== TPR-repeat-containing protein (BT_1851), Bacteroides thetaiotaomicron [Q8A6M6] ==

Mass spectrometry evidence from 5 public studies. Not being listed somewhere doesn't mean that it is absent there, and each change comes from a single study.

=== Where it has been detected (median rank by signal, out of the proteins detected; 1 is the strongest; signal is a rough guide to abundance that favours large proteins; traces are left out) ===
• cultured cells (Bacteroides thetaiotaomicron with Agathobacter rectalis)  rank 950 of 2000 (1 study)
• cultured cells  rank 970 of 1900 (2 studies, 910 to 1000)

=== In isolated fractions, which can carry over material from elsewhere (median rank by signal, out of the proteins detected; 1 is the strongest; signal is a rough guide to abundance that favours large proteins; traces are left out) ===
• cultured cells, membranes  rank 940 of 3200 (1 study)

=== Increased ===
• outer membrane vesicles from cultures of Bacteroides thetaiotaomicron VPI-5482 | glucose-6-phosphate dehydrogenase (BT1221) deletion vs wild type | 4.5-fold (n=5)
• whole cells of Bacteroides thetaiotaomicron VPI-5482 | BT1221 (G6PDH) deletion vs wild type | 2.2-fold (n=6)
• whole cells of Bacteroides thetaiotaomicron VPI-5482 | rokA (glucokinase) deletion vs wild type | 2-fold (n=5)